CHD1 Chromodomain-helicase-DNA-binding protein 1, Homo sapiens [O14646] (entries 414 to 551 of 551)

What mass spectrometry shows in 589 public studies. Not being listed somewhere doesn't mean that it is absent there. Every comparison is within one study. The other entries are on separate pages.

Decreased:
doxycycline-induced EWSR1-FLI1 knockdown vs untreated [human EW-1 Ewing sarcoma cells with doxycycline-inducible EWSR1-FLI1 shRNA]: 1.5x (n=3)
doxycycline-induced EWSR1-FLI1 knockdown vs untreated [human EW-22 Ewing sarcoma cells with doxycycline-inducible EWSR1-FLI1 shRNA]: 1.7x (n=3)
doxycycline-induced EWSR1-FLI1 knockdown vs untreated [human EW-7 Ewing sarcoma cells with doxycycline-inducible EWSR1-FLI1 shRNA]: 1.6x (n=3)
gefitinib-resistant HCC827/GR vs parental HCC827 [human HCC827 lung adenocarcinoma cells]: 1.6x (n=3)
CD44 siRNA knockdown vs control [human Hs578T breast cancer cells]: 1.4x (n=3)
day 7 vs day 0 of differentiation [human imBMEP-A immortalized bone marrow erythroid progenitor cells]: 2.2x (n=8)
replicative senescent vs proliferative, both ATP-supplemented [NP-40-insoluble fraction of human IMR90 lung fibroblasts]: 1.6x (n=4)
Inflachromene (5 days) vs untreated [proliferative early-passage human IMR90 lung fibroblasts]: 2.5x (n=3)
serum starvation (0.01% FBS, 1 day) vs complete medium [proliferative early-passage human IMR90 lung fibroblasts]: 1.7x (n=3)
Ngn2-induced neurons (18 days) vs hiPSCs [human hiPSC-derived Ngn2-induced neurons vs human hiPSCs]: 4x (n=2)
day 2 vs day 0 of neuronal differentiation [H9 human embryonic stem cells differentiating into induced neurons by NGN2 induction]: 1.7x (n=2)
day 4 vs day 0 of neuronal differentiation [H9 human embryonic stem cells differentiating into induced neurons by NGN2 induction]: 1.9x (n=2)
day 6 vs day 0 of neuronal differentiation [H9 human embryonic stem cells differentiating into induced neurons by NGN2 induction]: 1.9x (n=2)
day 8 vs day 0 of neuronal differentiation [H9 human embryonic stem cells differentiating into induced neurons by NGN2 induction]: 2.9x (n=2); this study has 2 more such comparisons
day 7 of neuronal induction vs undifferentiated iPSCs [human iPSC-derived cells carrying doxycycline-inducible NGN2, cultured feeder-free]: 2.3x (n=3)
day 14 of neuronal induction vs undifferentiated iPSCs [human iPSC-derived cells carrying doxycycline-inducible NGN2, cultured feeder-free]: 1.9x (n=3)
day 60 vs day 5 of maturation, wild type [human iPSC-derived cardiomyocytes]: 8.8x (n=3)
day 60 vs day 5 of maturation, cTnC D65A mutant [human iPSC-derived cardiomyocytes]: 6x (n=3)
iPSC-derived endothelial cells (day 21) vs undifferentiated iPSCs [human iPSC-derived endothelial cells vs human induced pluripotent stem cells]: 3.8x (n=3)
day 17 of differentiation vs day 0 [human induced pluripotent stem cells differentiated into keratinocytes in culture]: 2.2x (n=5)
day 10 of neuronal differentiation vs undifferentiated iPSCs [human KOLF2.1J iPSCs differentiated into neurons in culture]: 2.6x (n=5)
day 14 of neuronal differentiation vs undifferentiated iPSCs [human KOLF2.1J iPSCs differentiated into neurons in culture]: 3.7x (n=5)
day 21 of neuronal differentiation vs undifferentiated iPSCs [human KOLF2.1J iPSCs differentiated into neurons in culture]: 3.4x (n=5)
day 28 of neuronal differentiation vs undifferentiated iPSCs [human KOLF2.1J iPSCs differentiated into neurons in culture]: 4.3x (n=5)
day 13 of differentiation vs day 0 iPSCs [human Ff-I01 iPSCs differentiated into hepatocyte-like cells in 2D culture]: 1.8x (n=3)
day 17 of differentiation vs day 0 iPSCs [human Ff-I01 iPSCs differentiated into hepatocyte-like cells in 2D culture]: 2.8x (n=2)
day 21 of differentiation vs day 0 iPSCs [human Ff-I01 iPSCs differentiated into hepatocyte-like cells in 2D culture]: 2.9x (n=3)
chronic BRAF-inhibitor resistant vs parental, both DMSO-treated [human K029A melanoma cells]: 1.3x (n=3)
heat shock (0 h recovery) vs mock shock [NP-40-soluble proteins of human K562 cells]: 1.8x (n=3)
heat shock (1 h recovery) vs mock shock [NP-40-soluble proteins of human K562 cells]: 1.6x (n=3)
MYLIP knockdown vs non-targeting control [lysosomes isolated by Lyso-IP from human K562 CRISPRi cells (total lysosomal extract)]: 1.9x (n=3)
ATP6V1E1 knockdown vs non-targeting control [lysosomes isolated by Lyso-IP from human K562 CRISPRi cells (total lysosomal extract)]: 2.6x (n=3)
differentiation day 3 (72 h) vs proliferating myoblasts (day -1) [immortalized human KM155C25 skeletal muscle satellite cells]: 1.4x (n=3)
differentiation day 4 (96 h) vs proliferating myoblasts (day -1) [immortalized human KM155C25 skeletal muscle satellite cells]: 1.4x (n=3)
RUNX1 depletion vs control [RNA-crosslinked protein interphase (OOPS) from human KU812 cells]: 1.6x (n=3)
long-term estrogen-deprived (LTED) cells in their own estrogen-free medium vs parental cells in normal medium [human MCF7 breast cancer cells]: 1.8x (n=3)
palbociclib (7 days) vs DMSO, in serum-containing medium [human MDA-MB-231 breast cancer cells]: 2.2x (n=2)
palbociclib (7 days) vs DMSO, serum-free medium for the last 24 h [human MDA-MB-231 breast cancer cells]: 1.9x (n=3)
doxycycline-induced EWSR1-FLI1 knockdown vs untreated [human MHH-ES-1 Ewing sarcoma cells with doxycycline-inducible EWSR1-FLI1 shRNA]: 1.5x (n=3)
RMC-7977 (168 h) vs DMSO [human PANC-1 pancreatic cancer cells]: 2.1x (n=3)
day 3 vs day 0 of neuronal induction, 2D culture [human ReNcell neural stem cells differentiated into neurons]: 2.5x (n=2)
day 8 vs day 0 of neuronal induction, 2D culture [human ReNcell neural stem cells differentiated into neurons]: 3.4x (n=2)
day 18 vs day 0 of neuronal induction, 2D culture [human ReNcell neural stem cells differentiated into neurons]: 3.2x (n=2)
day 3 vs day 0 of neuronal induction, 3D culture [human ReNcell neural stem cells differentiated into neurons]: 1.9x (n=2); this study has 2 more such comparisons
palbociclib 6 days vs 2 days [human RPE1 cells arrested in G1 with palbociclib]: 1.3x (n=3)
retinoic acid (7 days) vs vehicle [human SH-SY5Y neuroblastoma cells]: quantified only in vehicle 7 d (n=3)
differentiated vs undifferentiated, wild type [human SH-SY5Y neuroblastoma cells]: 1.9x (n=3)
FT671 vs DMSO, undifferentiated [human SH-SY5Y neuroblastoma cells]: 1.6x (n=3)
differentiation for 10 days vs undifferentiated, wild type [human SH-SY5Y neuroblastoma cells]: 1.8x (n=3)
hypoxia vs normoxia, both at pH 6.4 [human SW1222 colorectal cancer cells]: 1.6x (n=3)
oxaliplatin vs untreated, both with OGT knockdown [human SW620 colorectal cancer cells]: quantified only in siOGT (n=3)
PMA-differentiated M0 macrophages vs undifferentiated THP-1 monocytes [PMA-differentiated human THP-1 macrophages vs human THP-1 cells]: 3.2x (n=3)
etoposide-resistant WERI-ETOR vs parental WERI-RB1 [human WERI-RB1 retinoblastoma cells]: 1.7x (n=5)
aging vs control [human WI-38 fibroblast cells]: 2.5x

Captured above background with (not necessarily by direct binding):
BRD9-TurboID vs mCherry-TurboID control [streptavidin pull-downs of biotinylated proteins from human A549 cells expressing BRD9-TurboID vs streptavidin pull-downs of biotinylated proteins from human A549 cells expressing mCherry-TurboID]: quantified only in BRD9 untreated (n=3)
GFP-ELOF1 pull-down vs GFP alone, after UV [GFP pull-downs from chromatin-enriched fractions of human cells]: quantified only in ELOF1 UV (n=4)
mutant GFP-ELOF1 pull-down vs GFP alone, after UV [GFP pull-downs from chromatin-enriched fractions of human cells]: quantified only in ELOF1 mutant UV (n=4)
SpCas9-Flag pull-down vs negative control pull-down [anti-FLAG pull-downs from human DU145 cells]: 2.7x (n=3)
BirA*-ARGLU1 pull-down vs BirA* alone, both vehicle-treated [BioID streptavidin pull-downs of BirA*-ARGLU1 from human Flp-In T-REx 293 cells vs streptavidin pull-downs of BirA* control from human Flp-In T-REx 293 cells]: quantified only in ARGLU1 vehicle (n=2)
BirA*-ALKBH5 pull-down vs BirA* alone [streptavidin BioID pull-downs from human HEK293 T-REx Flp-In cells]: 2.6x (n=3)
BirA*-METTL3 (N-terminal) pull-down vs BirA* alone [streptavidin BioID pull-downs from human HEK293 T-REx Flp-In cells]: 2x (n=4)
SRBD1-HA pull-down vs parental cells without HA tag [anti-HA pull-downs from formaldehyde-crosslinked human HAP1 cells]: 2.7x (n=4)
UTP4-GFP pull-down vs control [anti-GFP pull-downs from human HCT116 cells]: 8.4x (n=3)
ZCCHC4-GFP pull-down vs GFP alone [anti-GFP pull-downs from human HEK293 cells expressing ZCCHC4-GFP vs anti-GFP pull-downs from human HEK293 cells expressing GFP]: quantified only in ZCCHC4-GFP (n=6)
full-length RNPS1-TurboID vs NLS-TurboID control [streptavidin pull-downs of biotinylated proteins from human HEK293 Flp-In T-REx cells expressing FLAG-TurboID constructs]: quantified only in RNPS1 full-length (n=4)
RNPS1 C-terminal deletion-TurboID vs NLS-TurboID control [streptavidin pull-downs of biotinylated proteins from human HEK293 Flp-In T-REx cells expressing FLAG-TurboID constructs]: quantified only in RNPS1 DelC (n=4)
N-terminal BirA-PAX3-FOXO1 proximity labelling vs BirA alone [streptavidin pull-downs of biotinylated proteins from human HEK293T cells]: 3x (n=4)
C-terminal BirA-PAX3-FOXO1 proximity labelling vs BirA alone [streptavidin pull-downs of biotinylated proteins from human HEK293T cells]: 3.6x (n=4)
ZBTB11-GFP pull-down vs GFP alone [anti-GFP chromatin pull-downs from human HEK293T cells with doxycycline-induced GFP-tagged protein]: quantified only in ZBTB11-GFP (n=2)
ZBTB7A-GFP pull-down vs GFP alone [anti-GFP chromatin pull-downs from human HEK293T cells with doxycycline-induced GFP-tagged protein]: quantified only in ZBTB7A-GFP (n=2)
FLAG-TTC30B pull-down vs untagged Cas9 control pull-down [anti-FLAG pull-downs from human HEK293T cells]: 2.5x (n=6)
FLAG-TTC30B pull-down vs untagged control [anti-FLAG pull-downs from human HEK293T cells, serum starved for 16 h]: 2.4x (n=6)
CEP70 CC1-2 fragment pull-down vs RAF1 control pull-down [anti-FLAG pull-downs from human HEK293T cells transfected with N-terminal Strep-Flag-tagged constructs]: 2.7x (n=6)
APEX2-lamin A fusion vs free APEX2 [streptavidin pull-downs of biotinylated proteins from live human HEK293T cells expressing APEX2 constructs]: 2.3x (n=4)
VPS72 antibody IP vs GFP antibody IP [native mononucleosome chromatin immunoprecipitates from human HEK293T cells]: quantified only in VPS72 IP (n=2)
H3K4me3 probe vs unmodified H3K4 probe pull-down [photoaffinity probe pull-downs from nuclear extracts of human HepG2 cells]: 2.4x (n=3)
HBc-HA pull-down vs empty vector control pull-down [anti-HA pull-downs from human HepG2-NTCP cells transfected with empty vector or HA-tagged hepatitis B virus core protein]: quantified only in HBc-HA (n=3)
SRSF7-GFP pull-down vs GFP alone, both with DMSO-free untreated cells [anti-GFP pull-downs from human MDA-MB-231 cells expressing SRSF7-GFP vs anti-GFP pull-downs from human MDA-MB-231 cells expressing GFP]: quantified only in SRSF7-GFP DMSO (n=4)
CHD1 pull-down vs IgG control [anti-CHD1 RIME pull-downs of cross-linked chromatin from human prostate cancer cells vs anti-IgG RIME pull-downs of cross-linked chromatin from human prostate cancer cells]: quantified only in CHD1 IP (n=2)
HILPDA-TurboID pull-down vs NES-TurboID pull-down [streptavidin pull-downs from human RCC4 clear cell renal carcinoma cells expressing TurboID fusions]: 2.1x (n=2)
LAMTOR1-GFP pull-down vs GFP alone, in USP32 wild-type cells [GFP-Trap pull-downs from transfected human RPE-1 cells]: 6.1x (n=3)
miniTurbo-mCherry-p62 proximity labelling vs mCherry-p62 without miniTurbo [streptavidin pull-downs of biotinylated proteins from human RPE1 cells stably expressing mCherry-p62]: 2.5x (n=4)
NS5 BioID vs negative control [BioID proximity-labelled proteins from human T-REx HEK293 cells]: 9.9x (n=4)

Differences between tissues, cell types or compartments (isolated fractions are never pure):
blood outgrowth endothelial cells vs umbilical vein endothelial cells, both untreated [Homo sapiens]: 1.6x lower (n=3)
nucleus vs cytosol, resting cells [Homo sapiens CD4+ T cells]: 3.8x higher (n=3)
nucleus vs cytoplasm in mock-infected cells [Homo sapiens cultured cells]: 16x higher (n=4)
fibroblasts vs iPSCs [Homo sapiens]: 2x lower (n=3)
foreskin fibroblasts vs H9 embryonic stem cells [Homo sapiens]: 1.6x lower (n=3)
foreskin fibroblasts vs HS980 embryonic stem cells [Homo sapiens]: 1.8x lower (n=3)
nuclear vs cytoplasmic fraction, mock-infected [Homo sapiens foreskin fibroblasts]: 2.3x higher (n=3)
nuclear fraction vs cytoplasmic fraction [Homo sapiens HEK293F cells]: 12x higher (n=4)
microsomes vs cell lysate [human HEK293T cells expressing cleavable epitope-tagged SEC61b]: 1.9x lower (n=3)
HUVECs vs iPSCs [Homo sapiens]: 5.1x lower (n=3)
liver sinusoidal endothelial cells vs hepatocytes [Homo sapiens]: 4.9x higher (n=3)
RKO cells vs iPSCs [Homo sapiens]: 1.4x higher (n=3)

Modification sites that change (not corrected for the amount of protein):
K1330 acetylation (O14646): MS-275 (3 µM, 24 h) vs untreated [human HAP1 cells]: 2x higher (n=3)
K1330 acetylation (O14646): HDAC3 knockout with catalytically inactive HDAC3 vs wild type [human HAP1 cells]: 1.6x higher (n=3)
K1436 acetylation (O14646): HDAC3 knockout with catalytically inactive HDAC3 vs wild type [human HAP1 cells]: 1.6x higher (n=3)
K452 acetylation (O14646): HDAC3 knockout with catalytically inactive HDAC3 vs wild type [human HAP1 cells]: 1.6x higher (n=3)
S1081 phosphorylation (O14646): okadaic acid vs untreated [human retinal pigment epithelial cells]: 1.7x higher (n=3)
S1096 phosphorylation (O14646): CT45 siRNA vs control siRNA, untreated [human 59M ovarian cancer cells]: 1.8x lower (n=4)
S1096 phosphorylation (O14646): CT45 siRNA vs control siRNA, carboplatin [human 59M ovarian cancer cells]: 2.1x lower (n=4)
S1096 and/or S1098 phosphorylation (O14646): cisplatin for 24 h vs untreated, V5-CT45 cells [human OVCAR5 ovarian cancer cells]: quantified only in CT45 cisplatin 24h (n=4)
S1098 phosphorylation (O14646): CT45 siRNA vs control siRNA, untreated [human 59M ovarian cancer cells]: 1.8x lower (n=4)
S1098 phosphorylation (O14646): CT45 siRNA vs control siRNA, carboplatin [human 59M ovarian cancer cells]: 2.1x lower (n=4)
S1185 phosphorylation (O14646): vvDD-IL2 vaccinia virus infection vs mock [human PANC-1 pancreatic carcinoma cells]: 1.9x higher (n=4)
S1185 phosphorylation (O14646): 4 days vs 0 min of differentiation [human pluripotent stem cells differentiating into cerebral organoids]: 1.3x higher (n=4)
S1385 phosphorylation (O14646): 10% serum (10 min) vs untreated [human DLD-1 cells]: 68x higher (n=4)
S1385 phosphorylation (O14646): LB-100 (4 µM, 12 h) vs untreated [human SW-480 colorectal adenocarcinoma cells]: 3.8x higher (n=4)
S1539 phosphorylation (O14646): vvDD-IL2 vaccinia virus infection vs mock [human PANC-1 pancreatic carcinoma cells]: 1.8x higher (n=4)
S1540 and/or S1543 phosphorylation (O14646): vvDD-IL2 vaccinia virus infection vs mock [human PANC-1 pancreatic carcinoma cells]: 4.3x higher (n=4)
S1599 phosphorylation (O14646): 30 min anti-IgM stimulation vs unstimulated, both with DMSO solvent [human BL-2 Burkitt lymphoma cells]: 1.6x lower (n=2)
S1622 phosphorylation (O14646): cisplatin for 24 h vs untreated, V5 control cells [human OVCAR5 ovarian cancer cells]: 3.1x lower (n=4)
S1622 phosphorylation (O14646): okadaic acid vs untreated [human retinal pigment epithelial cells]: 2.2x higher (n=3)
S1673 phosphorylation (O14646): DYRK1B-SFB overexpression (doxycycline, 36 h) vs DYRK1B control line [human RPE1 epithelial cells]: 1.8x lower (n=2)
S1677 phosphorylation (O14646): hypoxia and glucose deprivation vs normoxia and glucose-replete [human 5637 bladder cancer cells]: 1.6x lower (n=3)
S1677 phosphorylation (O14646): MRTX1257 (72 h) vs DMSO [human NCI-H358 lung cancer cells]: 1.3x lower (n=4)
S1677 phosphorylation (O14646): okadaic acid vs untreated [human retinal pigment epithelial cells]: 1.3x lower (n=3)
S1677 phosphorylation (O14646): 4 days vs 0 min of differentiation [human pluripotent stem cells differentiating into cerebral organoids]: 1.3x higher (n=4)
S1683 phosphorylation (O14646): MRTX1257 (24 h) vs DMSO [human MIA PaCa-2 pancreatic cancer cells]: 1.4x lower (n=4)
S1683 phosphorylation (O14646): cisplatin for 24 h vs untreated, V5 control cells [human OVCAR5 ovarian cancer cells]: 2.6x higher (n=4)
S1683 phosphorylation (O14646): hypoxia and glucose deprivation vs normoxia and glucose-replete [human T24 bladder cancer cells]: 2.2x lower (n=3)
S1687 phosphorylation (O14646): activation for 18 h vs unstimulated [human Jurkat T cells]: 2.3x lower (n=3)
S1689 phosphorylation (O14646): MRTX1257 (72 h) vs DMSO [human NCI-H358 lung cancer cells]: 1.5x lower (n=4)
S1689 phosphorylation (O14646): 2 µM rosiglitazone vs solvent control [differentiated human SGBS adipocytes at day 12]: 2.5x higher (n=4)
S1689 phosphorylation (O14646): differentiated adipocytes (solvent) vs preadipocytes [differentiated human SGBS adipocytes at day 12 vs human SGBS preadipocytes]: 2.4x lower (n=4)
S1699 phosphorylation (O14646): 4 days vs 0 min of differentiation [human pluripotent stem cells differentiating into cerebral organoids]: 1.4x higher (n=4)
S1699 and/or T1700 and/or T1704 phosphorylation (O14646): 2 µM rosiglitazone vs solvent control [differentiated human SGBS adipocytes at day 12]: 2.2x higher (n=4)
S215 and/or S216 phosphorylation (O14646): USP7 inhibitor (2 h) vs untreated [human retinal pigment epithelial cells]: 1.3x lower (n=3)
S215 and/or S216 phosphorylation (O14646): okadaic acid vs untreated [human retinal pigment epithelial cells]: 1.6x lower (n=3)
S215 and/or S216 phosphorylation (O14646): LB-100 (4 µM, 12 h) vs untreated [human SW-480 colorectal adenocarcinoma cells]: 1.6x lower (n=4)
S471 phosphorylation (O14646): LB-100 (4 µM, 12 h) vs untreated [human SW-480 colorectal adenocarcinoma cells]: 1.9x higher (n=4)
S89 phosphorylation (O14646): 30 min anti-IgM stimulation vs unstimulated, both with DMSO solvent [human BL-2 Burkitt lymphoma cells]: 1.6x lower (n=2)
S89 phosphorylation (O14646): MRTX1257 (24 h) vs DMSO [human MIA PaCa-2 pancreatic cancer cells]: 1.3x lower (n=4)
S89 phosphorylation (O14646): MRTX1257 (72 h) vs DMSO [human SW837 colorectal cancer cells]: 1.4x lower (n=4)
S90 phosphorylation (O14646): DYRK1B-SFB overexpression (doxycycline, 36 h) vs DYRK1B control line [human RPE1 epithelial cells]: 1.8x lower (n=2)
T1700 phosphorylation (O14646): DYRK1A(WT)-SFB overexpression vs parental [human RPE-1 retinal pigment epithelial cells]: 1.9x lower (n=4)
T1700 phosphorylation (O14646): kinase-dead DYRK1A(K188R)-SFB vs wild-type DYRK1A-SFB overexpression [human RPE-1 retinal pigment epithelial cells]: 2.1x higher (n=4)